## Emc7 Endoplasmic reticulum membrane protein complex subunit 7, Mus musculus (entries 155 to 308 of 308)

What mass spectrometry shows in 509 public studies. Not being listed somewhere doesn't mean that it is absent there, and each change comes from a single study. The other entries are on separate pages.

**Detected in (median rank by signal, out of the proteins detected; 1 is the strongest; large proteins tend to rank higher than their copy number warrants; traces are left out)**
- left ventricle — #2400 of 4900 (4 studies, 2100 to 2600)
- N9 microglia — #2800 of 6300 (1 study)
- blastocyst — #2400 of 4400 (3 studies, 1700 to 2500)
- peritoneal mast cells — #2400 of 4700 (1 study)
- embryonic stem cells — #2700 of 5600 (17 studies, middle half 2100 to 3100)
- hippocampus — #2700 of 5500 (21 studies, middle half 2300 to 2800)
- hippocampal CA pyramidal cell layer — #2200 of 3800 (1 study)
- sciatic nerve — #3000 of 6700 (4 studies, 2900 to 3600)
- olfactory bulb — #2600 of 5200 (2 studies, 2500 to 2700)
- Th2 cells — #3100 of 7200 (2 studies, 2900 to 3200)
- cerebral cortex — #3000 of 6700 (8 studies, middle half 2500 to 3400)
- cortical astrocytes — #3000 of 6500 (1 study)
- spleen — #3200 of 7800 (8 studies, middle half 2700 to 3700)
- thalamus — #3500 of 8800 (1 study)
- frontal cortex — #2700 of 5400 (2 studies, 2500 to 2900)
- right atrium — #2700 of 5500 (2 studies, 2400 to 3000)
- bone marrow pro/pre-B cells — #2400 of 4200 (1 study)
- right ventricle — #2600 of 4900 (3 studies, 2100 to 3000)
- muscle — #2200 of 3500 (2 studies, 2200 to 2300)
- retina — #2900 of 5800 (7 studies, 2200 to 4000)
- spleen B cells — #2900 of 5900 (2 studies, 2800 to 3000)
- colon (Mus musculus with Citrobacter rodentium) — #2600 of 4700 (1 study)
- splenic red pulp macrophages — #3100 of 6400 (1 study)
- dentate gyrus granule cell layer — #2400 of 3700 (1 study)
- B16 cells — #2900 of 5600 (1 study)
- colon epithelial cells — #2700 of 4700 (5 studies, 1400 to 4000)
- brain — #3000 of 5800 (24 studies, middle half 2100 to 3200)
- sublingual gland — #2400 of 3900 (1 study)
- B cells — #2700 of 4700 (2 studies, 2300 to 3100)
- diaphragm — #3100 of 6100 (1 study)
- cortico-hippocampal neurons — #2400 of 3800 (1 study)
- back skin — #2400 of 3600 (1 study)
- left atrium — #2900 of 5300 (2 studies, 2200 to 3500)
- mast cells — #3200 of 6600 (1 study)
- reprogrammed hepatocytes — #2500 of 3800 (1 study)
- AML cells — #3000 of 5600 (1 study)
- neural stem cells — #3100 of 6000 (2 studies, 2000 to 4200)
- spinal cord stem cell cultures — #2800 of 4900 (1 study)
- prefrontal cortex — #3200 of 6400 (1 study)
- cortical GFP-negative cells — #2800 of 4700 (1 study)
- peritoneal macrophages — #3400 of 6800 (1 study)
- retinal progenitor cells — #2800 of 4700 (1 study)
- LLC cells — #3000 of 5500 (1 study)
- round spermatids — #3200 of 6100 (2 studies, 2900 to 3500)
- circle of Willis — #2600 of 4000 (1 study)
- blood myeloid cells — #3200 of 6000 (1 study)
- Th17 cells — #3200 of 6000 (1 study)
- bone marrow monocytes — #2700 of 4100 (1 study)
- ileum — #3300 of 6100 (1 study)
- hippocampal graft (Homo sapiens with Mus musculus) — #3700 of 7600 (1 study)
- activated B cells — #3700 of 7800 (2 studies, 3000 to 4400)
- corpus callosum — #3000 of 5100 (2 studies, 3000 to 3100)
- bone marrow neutrophils — #2800 of 4100 (2 studies, 2700 to 2800)
- peritoneal exudate cells — #3000 of 4700 (1 study)
- ML-1 cells — #3600 of 7000 (1 study)
- blood progenitor cells — #4000 of 8300 (1 study)
- anterior presomitic mesoderm — #3800 of 7500 (1 study)
- jejunum — #3300 of 5400 (3 studies, 1900 to 3800)
- pelvis — #3400 of 6100 (1 study)
- femur — #3500 of 6200 (1 study)
- forearm bone — #3500 of 6400 (1 study)
- cortex — #3600 of 6700 (1 study)
- proximal colon — #3400 of 5900 (1 study)
- head — #3400 of 5800 (1 study)
- embryo — #3400 of 5700 (1 study)
- naive CD8+ T cells — #3100 of 4700 (2 studies, 2800 to 3500)
- mIMCD-3 cells — #3200 of 5100 (2 studies, 3100 to 3400)
- hypothalamus — #3700 of 6700 (4 studies, 3200 to 4200)
- gastruloids — #3200 of 5000 (1 study)
- large intestine — #4000 of 7300 (1 study)
- distal colon — #3700 of 6000 (1 study)
- cortical neurons (Mus musculus with West Nile virus) — #3300 of 4800 (1 study)
- B16-F10 cells — #4100 of 7400 (1 study)
- spermatogonia — #4100 of 7300 (1 study)
- nucleus accumbens — #3700 of 5400 (1 study)
- somites — #4700 of 7500 (1 study)
- posterior presomitic mesoderm — #5100 of 7400 (1 study)

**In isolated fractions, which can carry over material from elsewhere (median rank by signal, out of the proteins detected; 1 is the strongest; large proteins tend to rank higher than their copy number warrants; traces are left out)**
- B16-F10 cells, protein aggregates — #120 of 1400 (1 study)
- liver, nuclear extract — #550 of 6500 (1 study)
- kidney, nuclear extract — #640 of 7200 (1 study)
- GT1-7 cells, mitochondria — #450 of 3400 (1 study)
- GT1-7 cells, light organelle pellet — #510 of 3500 (1 study)
- neocortex, polysomes — #450 of 2000 (1 study)
- liver, mitochondria — #520 of 2400 (2 studies, 290 to 740)
- liver, membranes — #440 of 1600 (1 study)
- bone marrow, membranes — #1100 of 8500 (1 study)
- lung, nuclear extract — #1100 of 7400 (1 study)
- brown adipocytes, mitochondria — #730 of 3200 (1 study)
- J774 macrophages, light membranes — #830 of 3100 (1 study)
- brain, extracellular vesicles — #920 of 3700 (1 study)
- brain, pericentric heterochromatin — #840 of 2800 (1 study)
- pluripotent stem cells, chromatin — #1200 of 5600 (1 study)
- brain microvessels, microvascular fragments — #1600 of 9100 (1 study)
- hepatic stellate cells, membranes — #1100 of 3900 (1 study)
- mesothelial cells, membranes — #1400 of 6000 (1 study)
- embryonic stem cells, nucleus — #1500 of 6700 (1 study)
- small intestinal epithelial cells, membranes — #1500 of 6400 (1 study)
- C2C12 cells, nucleus — #1600 of 5800 (1 study)
- gonadal white adipocytes, culture medium — #1800 of 6900 (1 study)
- striatum, synaptosomes — #2200 of 7800 (1 study)

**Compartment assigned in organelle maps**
- endoplasmic reticulum and golgi apparatus — E14TG2a cells
- endoplasmic reticulum — cortical neurons

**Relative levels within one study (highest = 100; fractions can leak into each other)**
- podocytes 100, mesangial cells 44, glomerular endothelial cells 34
- blastocyst 100, 8-cell embryo 36, late 1-cell embryo 30, MII oocytes 26, down to late 2-cell embryo 17
- gonadal adipose tissue 100, subcutaneous white adipose tissue 65, bone marrow 49, brain 48, down to lung 25
- dorsal root ganglion 100, paw skin 73, dorsal spinal cord 53, sciatic nerve 37
- fractions of neural stem cells: nucleus 100, whole 55, cytosol 12
- fractions of 4T1 cells: blebbisomes 100, motile vesicles 97, 2800 g pellet 75, large extracellular vesicles 22, down to small extracellular vesicles 3

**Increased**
- 8-cell embryo vs 4-cell embryo [mouse oocytes and preimplantation embryos]: 1.8-fold (n=3)
- anti-CD40 (40 h) vs naive [B cells purified from lymph nodes of adult C57BL/6 mice]: 1.7-fold (n=3)
- anti-CD40 + IL-4 (40 h) vs naive [B cells purified from lymph nodes of adult C57BL/6 mice]: 1.5-fold (n=3)
- anti-IgM (40 h) vs naive [B cells purified from lymph nodes of adult C57BL/6 mice]: 1.7-fold (n=3)
- anti-IgM + anti-CD40 (40 h) vs naive [B cells purified from lymph nodes of adult C57BL/6 mice]: 1.6-fold (n=3); this study has 2 more such comparisons
- blastocyst vs full-grown oocyte [blastocysts from C57BL/6J female x PWK/PhJ male mice, cultured in vitro from 8-cell embryos vs full-grown oocytes of C57BL/6J female mice]: quantified only in Blastocyst (n=2)
- sorafenib vs DMSO [C2C12 mouse myotubes]: 1.9-fold (n=3)
- CD3/CD28 activation for 24 h vs non-stimulated, empty vector [primary CD4+ T cells from mice transduced with an empty vector]: 1.9-fold (n=4)
- CD3/CD28 activation for 48 h vs non-stimulated, empty vector [primary CD4+ T cells from mice transduced with an empty vector]: 2.5-fold (n=4)
- Ant2 knockout vs wild type [CD8 T cells from spleen of mice]: 1.5-fold (n=5)
- wild-type C. rodentium-attached cells (6 dpi) vs uninfected [EpCAM+ colonic epithelial cells sorted from distal colon of C57BL/6 mice]: 1.3-fold (n=3)
- Beng50 vs untreated, wild-type cells [cultured mouse cells with wild-type ZNG1]: 1.5-fold (n=4)
- CYLD-deficient vs wild-type, day 3 of reprogramming [mouse embryonic fibroblasts and early iPSC colonies during reprogramming with Yamanaka factors]: 1.6-fold (n=3)
- CYLD-deficient vs wild-type, day 4 of reprogramming [mouse embryonic fibroblasts and early iPSC colonies during reprogramming with Yamanaka factors]: 1.7-fold (n=3)
- epiblast-like stem cells (72 h) vs 2iL ground state [mouse E14Tg2a embryonic stem cells]: quantified only in EpiLSC (n=3)
- 2iL to serum/LIF for 3 days vs 2iL [mouse E14Tg2a embryonic stem cells]: quantified only in SL day 3 (n=3)
- 96 h vs 0 h [mouse embryonic stem cell-derived gastruloids]: 1.8-fold (n=3)
- 120 h vs 0 h [mouse embryonic stem cell-derived gastruloids]: 1.6-fold (n=3)
- DEN-induced tumor vs nontumor tissue of DEN-treated mice [mitochondria isolated from liver of adult C3H/HeJ mice]: 1.6-fold (n=9)
- IgE, IL-4 and IL-33 vs untreated [cultured primary mouse mast cells]: 1.6-fold (n=4)
- 24 h 2D culture of primary hepatocytes vs whole liver [primary hepatocytes isolated from liver of adult male C57BL/6NTac mice and 2D-cultured vs liver of adult male C57BL/6NTac mice]: 3.4-fold (n=8)
- zygotene vs leptotene spermatocytes [sorted male germ cells from mouse testis]: 2.2-fold (n=3)
- cold (5 °C) vs thermoneutral (30 °C), 3 weeks [subcutaneous white adipose tissue of male C57BL/6J mice]: 1.8-fold (n=5)
- hypoxia vs normoxia, wild type [murine T cells]: 1.6-fold (n=4)

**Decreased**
- Emc3 knockout vs floxed control [brown adipose tissue of mice]: 11-fold (n=3)
- Rbm20 P635L knock-in vs wild type [NP-40 soluble fraction of left ventricles of 14-17 week old mice]: 1.5-fold (n=6)
- unilateral ureteral obstruction vs sham operation [kidney of adult mice]: 1.7-fold (n=5)
- postnatal day 15 vs day 10 [oocytes isolated from mouse ovaries]: 5.1-fold (n=6)
- smooth muscle-specific LRP1 knockout vs wild type [superior mesenteric artery of 14-week-old mice]: 2-fold (n=4)

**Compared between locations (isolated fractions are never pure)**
- MoVes vs small EVs [extracellular vesicles from mouse 4T1 breast cancer cells]: 42-fold higher (n=3)
- MoVes vs large EVs [extracellular vesicles from mouse 4T1 breast cancer cells]: 3.7-fold higher (n=3)
- brain capillary fraction vs whole brain lysate [Mus musculus]: 1.7-fold higher (n=4)
- isolated brain endothelial cells vs full brain tissue [Mus musculus]: 2.4-fold higher (n=4)
- dorsal spinal cord vs dorsal root ganglia [Mus musculus]: 1.8-fold lower (n=6)
- kidney vs liver, ZT10 [Mus musculus nuclear extract]: 1.9-fold lower (n=3)
- left atrium vs left ventricle [heart tissue of mice]: 2.1-fold lower (n=3)
- liver vs brain [Mus musculus]: 1.4-fold higher (n=2)
- lung vs liver, ZT7 [Mus musculus nuclear extract]: 2.3-fold lower (n=3)
- nucleus vs whole cell input [mouse neural stem cells]: 1.6-fold higher (n=4)
- nucleus vs cytosol [mouse neural stem cells]: 7.8-fold higher (n=4)
- pDC vs cDC2 [Mus musculus]: 1.7-fold higher (n=4)
- podocytes vs endothelial cells [Mus musculus]: 2.8-fold higher (n=5)
- TIS vs parental cell lysate [Mus musculus T-cell blasts]: 2.9-fold lower (n=3)
- exosomes vs parental cell lysate [Mus musculus T-cell blasts]: 1.8-fold lower (n=3)

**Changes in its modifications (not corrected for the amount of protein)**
- S196 phosphorylation (Q9EP72): human ULK1 re-expression vs vector control, both starved in HBSS [ULK1/ULK2 double knockout mouse embryonic fibroblasts]: 6.7-fold higher (n=5)
- S202 phosphorylation (Q9EP72): human ULK1 re-expression vs vector control, both starved in HBSS [ULK1/ULK2 double knockout mouse embryonic fibroblasts]: 11-fold higher (n=5)